Nuclear respiratory factor 1 (NRF1) in Homo sapiens (entries 1 to 174 of 348)

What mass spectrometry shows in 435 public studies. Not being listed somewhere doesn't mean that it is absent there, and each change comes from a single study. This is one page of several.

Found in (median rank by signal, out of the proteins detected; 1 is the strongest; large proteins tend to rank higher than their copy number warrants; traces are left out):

- IMR-90 cells | no. 1400 of 7500 (1 study)
- ventricular zone | no. 850 of 2600 (1 study)
- prostate cancer cells | no. 1800 of 9600 (1 study)
- medulloblastoma tumor | no. 1700 of 8300 (1 study)
- kidney cortex | no. 580 of 960 (1 study)
- skin tumor | no. 1500 of 6500 (1 study)
- NCI-H660 cells | no. 1900 of 9500 (1 study)
- cortical plate | no. 970 of 2600 (1 study)
- chronic lymphocytic leukemia cells | no. 1400 of 3800 (3 studies, 630 to 1900)
- stem cell-derived islets | no. 1500 of 4700 (1 study)
- VL-17A cells | no. 1800 of 6100 (1 study)
- placenta | no. 1200 of 2500 (1 study)
- medulloblastoma | no. 2200 of 7700 (2 studies, 1600 to 2700)
- KM12 cells | no. 2100 of 6700 (1 study)
- vertebra | no. 1900 of 5700 (1 study)
- CD4+ T cells | no. 2300 of 7700 (2 studies, 1900 to 2600)
- hESC-derived organoids | no. 2200 of 7200 (1 study)
- AML blasts | no. 2000 of 5800 (2 studies, 1100 to 2900)
- naive T cells | no. 1900 of 5400 (1 study)
- iPSC-derived dopaminergic neurons | no. 2500 of 8800 (1 study)
- CD4+CCR6+ T cells | no. 1900 of 5000 (1 study)
- memory T cells | no. 2000 of 5500 (1 study)
- H460 cells | no. 2200 of 6500 (1 study)
- RCC4 cells | no. 2200 of 6300 (1 study)
- OPM-2 cells | no. 2500 of 8100 (1 study)
- mammary epithelial and breast cancer cell lines | no. 1900 of 4300 (1 study)
- brain organoids (Homo sapiens with Oropouche virus) | no. 2100 of 5200 (1 study)
- HCT-15 cells | no. 2200 of 5900 (2 studies, 1500 to 3000)
- NCI-H23 cells | no. 2200 of 5400 (2 studies, 1400 to 2900)
- thymus | no. 1600 of 3100 (1 study)
- neural stem cells | no. 2700 of 8400 (2 studies, 2300 to 3200)
- T cells | no. 2000 of 4400 (3 studies, 1900 to 2500)
- neutrophils | no. 2200 of 5000 (1 study)
- Merkel cell carcinoma xenograft tumor (Homo sapiens with Mus musculus) | no. 3200 of 11000 (1 study)
- melanoma cells | no. 2700 of 7400 (1 study)
- colorectal adenoma | no. 2500 of 6300 (2 studies, 2400 to 2600)
- KMS-34 cells | no. 2200 of 4700 (1 study)
- trophectoderm-like cells | no. 3000 of 8600 (1 study)
- cerebral organoids | no. 2700 of 7200 (4 studies, 2000 to 5200)
- double-positive cells | no. 2400 of 5800 (1 study)
- neural progenitor cells | no. 2800 of 7300 (3 studies, 1700 to 4300)
- MV4-11 cells | no. 2800 of 7400 (3 studies, 1700 to 3700)
- brainstem organoids | no. 1800 of 3000 (1 study)
- skull | no. 2400 of 5100 (1 study)
- CD8+ CAR-T cells | no. 2600 of 6400 (1 study)
- neurons | no. 2500 of 5800 (1 study)
- HLE-B3 cells | no. 2300 of 4600 (1 study)
- nasal mucosa | no. 2100 of 4000 (1 study)
- SEM cells | no. 3000 of 8100 (1 study)
- LP-1 cells | no. 3100 of 8100 (1 study)
- MFM223 and MDA-MB-231 cells | no. 2900 of 6900 (1 study)
- blood neutrophils | no. 2300 of 4200 (6 studies, 1300 to 2600)
- K562 cells | no. 2900 of 7000 (14 studies, middle half 2700 to 3400)
- induced regulatory T cells | no. 2100 of 3500 (1 study)
- pelvis | no. 2600 of 5400 (1 study)
- H441 cells | no. 3100 of 7700 (2 studies, 2800 to 3400)
- SK-N-BE(2) cells | no. 3100 of 7600 (1 study)
- Jurkat cells | no. 3000 of 7100 (10 studies, middle half 2300 to 3500)
- T-ALL cells | no. 3100 of 7500 (1 study)
- CD3+ T cells | no. 2000 of 3100 (1 study)
- AML cells | no. 2700 of 5400 (2 studies, 2600 to 2700)
- CD34+ hematopoietic stem/progenitor cells | no. 3000 of 7000 (1 study)
- SW1463 cells | no. 3400 of 8600 (1 study)
- U2OS cells | no. 3200 of 7500 (8 studies, middle half 2900 to 3700)
- induced pluripotent stem cells | no. 3200 of 7900 (9 studies, middle half 3200 to 3400)
- HEK293 cells | no. 3100 of 7200 (23 studies, middle half 2700 to 4400)
- MM.1S cells | no. 2900 of 6100 (6 studies, 2100 to 3600)
- HAP1 cells | no. 3100 of 7100 (7 studies, 2800 to 4200)
- dentate gyrus | no. 2600 of 4900 (1 study)
- H1299 cells | no. 3200 of 7500 (2 studies, 2900 to 3600)
- PeTa cells | no. 2300 of 3700 (1 study)
- peripheral blood leukocytes | no. 2400 of 4100 (1 study)
- OCI cells | no. 2000 of 2900 (1 study)
- brain | no. 3000 of 6300 (1 study)
- induced neurons | no. 3300 of 7600 (3 studies, 3200 to 5700)
- rectal cancer | no. 2400 of 4000 (1 study)
- iPSC-derived podocytes | no. 2200 of 3400 (1 study)
- articular chondrocytes | no. 3200 of 7200 (1 study)
- iPSC-derived neurons | no. 3400 of 8100 (3 studies, 2200 to 4800)
- activated CD4+ T cells | no. 2200 of 3400 (1 study)
- 22Rv1 cells | no. 3000 of 6300 (2 studies, 2700 to 3400)
- HCT116 cells | no. 3100 of 6700 (15 studies, middle half 2600 to 4100)
- AC16 cells | no. 3100 of 6500 (2 studies, 2800 to 3400)
- THP-1 cells | no. 3000 of 6100 (7 studies, 2700 to 4100)
- metastatic pancreatic ductal adenocarcinoma tumor | no. 3200 of 7000 (1 study)
- SH-SY5Y cells | no. 3500 of 8000 (10 studies, middle half 3100 to 4400)
- A2780 cells | no. 3400 of 7600 (2 studies, 2700 to 4100)
- EA.hy926 cells | no. 3500 of 7900 (2 studies, 3400 to 3500)
- HEK293T cells | no. 3300 of 7100 (20 studies, middle half 2500 to 3800)
- exocrine pancreas | no. 3000 of 5800 (2 studies, 2000 to 3900)
- QBI-293 cells | no. 3300 of 7000 (1 study)
- RC-K8 cells | no. 3500 of 7800 (1 study)
- hematopoietic stem cells | no. 2300 of 3500 (1 study)
- A431 cells | no. 3500 of 8000 (2 studies, 3000 to 4100)
- CD34+ bone marrow cells | no. 2500 of 4100 (1 study)
- peripheral blood mononuclear cells | no. 3100 of 6100 (4 studies, 730 to 3900)
- MCF-7 cells | no. 3300 of 7000 (10 studies, middle half 3100 to 3600)
- dermal fibroblasts | no. 3100 of 6200 (2 studies, 2000 to 4300)
- AMO-1 cells | no. 2900 of 5300 (1 study)
- OVCAR-3 cells | no. 3700 of 8700 (2 studies, 3400 to 4000)
- colon cancer cells | no. 3100 of 6100 (1 study)
- HT-29 cells | no. 3800 of 9100 (3 studies, 3100 to 5000)
- BeWo b30 cells | no. 2600 of 4000 (1 study)
- fibroblasts | no. 3300 of 6800 (3 studies, 3300 to 4100)
- A375 cells | no. 3500 of 7400 (6 studies, 2500 to 5200)
- bone marrow plasma cells | no. 2900 of 4900 (2 studies, 2300 to 3400)
- HEK293A cells | no. 2700 of 4400 (1 study)
- MDA-MB-468 cells | no. 4300 of 11000 (1 study)
- iPSC-derived neuronal cells | no. 3600 of 7600 (1 study)
- NB1 cells | no. 3800 of 8300 (2 studies, 3700 to 3800)
- Kasumi-1 cells | no. 2800 of 4500 (1 study)
- JeKo-1 cells | no. 3100 of 5500 (1 study)
- SK-N-SH cells (Homo sapiens with Severe acute respiratory syndrome coronavirus 2) | no. 2800 of 4600 (1 study)
- aortic endothelial cells | no. 3900 of 8600 (1 study)
- EGI-1 cells | no. 3200 of 5800 (1 study)
- OCI-Ly1 cells | no. 3700 of 7900 (1 study)
- telencephalic organoids | no. 3200 of 5900 (1 study)
- Burkitt lymphoma tumor | no. 2900 of 4900 (1 study)
- SK-MEL-147 cells | no. 3800 of 8000 (1 study)
- SW480 cells | no. 3700 of 7700 (4 studies, 2100 to 5300)
- DLD-1 cells | no. 4100 of 9300 (2 studies, 3700 to 4500)
- mobilized peripheral blood CD34+ cells | no. 3900 of 8300 (1 study)
- choroid plexus organoids | no. 3400 of 6300 (1 study)
- HepG2 cells | no. 3800 of 8000 (10 studies, middle half 3500 to 4700)
- T-REx-293 cells | no. 3600 of 7100 (2 studies, 3100 to 4100)
- MEG-01 cells | no. 3700 of 7300 (2 studies, 2500 to 4800)
- jejunal enteroids | no. 3500 of 6700 (1 study)
- tonsil | no. 3000 of 5000 (1 study)
- brain endothelial cells | no. 4000 of 8500 (1 study)
- iPSC-derived cardiac cells | no. 3600 of 6800 (1 study)
- 1321N1 cells | no. 4500 of 11000 (1 study)
- SW620 cells | no. 3600 of 6800 (3 studies, 3200 to 4900)
- iPSC-derived cardiomyocytes | no. 3500 of 6400 (4 studies, 1400 to 3700)
- pancreas | no. 3200 of 5500 (2 studies, 2300 to 4100)
- MKL-1 cells (Homo sapiens with Merkel cell polyomavirus) | no. 2700 of 3900 (1 study)
- breast tumor | no. 3000 of 4700 (2 studies, 3000 to 3100)
- HUVEC | no. 4100 of 8900 (2 studies, 3800 to 4500)
- A549 cells | no. 3900 of 7900 (11 studies, middle half 3400 to 4600)
- cortical organoids | no. 3100 of 4900 (2 studies, 2800 to 3400)
- LPS141 cells | no. 3600 of 6600 (1 study)
- WaGa cells (Homo sapiens with Merkel cell polyomavirus) | no. 2800 of 4200 (1 study)
- LNCaP cells | no. 3600 of 6600 (3 studies, 3000 to 3900)
- HMy2.C1R cells | no. 3900 of 7700 (1 study)
- Ramos cells | no. 3700 of 6700 (2 studies, 3600 to 3700)
- skin fibroblasts | no. 3800 of 7300 (2 studies, 3500 to 4200)
- lymphoma cell lines | no. 4300 of 9100 (1 study)
- MOLT-4 cells | no. 3500 of 6100 (1 study)
- HFFF-TERT fibroblasts (Homo sapiens with Vaccinia virus) | no. 3400 of 5800 (1 study)
- leukemic stem/progenitor cells | no. 4000 of 7800 (1 study)
- fibroblasts (Homo sapiens with Human betaherpesvirus 5) | no. 3800 of 6900 (1 study)
- NCI-H292 cells | no. 3500 of 6000 (1 study)
- AC16 cells (Homo sapiens with Severe acute respiratory syndrome coronavirus 2) | no. 3000 of 4400 (1 study)
- THP-1 macrophages | no. 3400 of 5500 (3 studies, 3000 to 3800)
- BE(2)-C cells | no. 3900 of 7400 (1 study)
- LM2 cells | no. 3800 of 7100 (1 study)
- vertebra bone marrow | no. 3400 of 5400 (1 study)
- BJ-5ta cells | no. 3700 of 6400 (1 study)
- skin | no. 3200 of 4700 (1 study)
- U1 cells (Homo sapiens with Human immunodeficiency virus 1) | no. 3700 of 6400 (1 study)
- liver metastasis | no. 3900 of 7000 (1 study)
- HFFF-TERT fibroblasts | no. 3500 of 5700 (1 study)
- BLM cells | no. 4100 of 7700 (1 study)
- MIA PaCa-2 cells | no. 3900 of 6900 (4 studies, 2100 to 4800)
- NCI-H1975 cells | no. 4100 of 7900 (1 study)
- KM12SM cells | no. 3800 of 6700 (1 study)
- NCI-H2030 cells | no. 3700 of 6200 (1 study)
- CD4+ CAR-T cells | no. 3400 of 5100 (1 study)
- Flp-In 293 cells | no. 4100 of 7700 (1 study)
- jejunal mucosa | no. 3800 of 6400 (1 study)
- HL-60 cells | no. 3600 of 5900 (1 study)
- peripheral blood AML blasts | no. 3500 of 5500 (1 study)
- PC-3 cells | no. 4000 of 7200 (4 studies, 3000 to 4600)
- A673 cells | no. 3800 of 6300 (1 study)
- LS180 cells | no. 5000 of 11000 (1 study)